EIF2B1 (Translation initiation factor eIF2B subunit alpha), Macaca fascicularis

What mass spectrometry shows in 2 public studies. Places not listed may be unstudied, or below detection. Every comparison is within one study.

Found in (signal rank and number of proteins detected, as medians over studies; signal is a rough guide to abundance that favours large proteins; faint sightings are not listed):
* spinal cord | rank 1500 of 5200 (1 study)
* cerebral cortex | rank 2300 of 5300 (1 study)
* liver | rank 2600 of 4300 (1 study)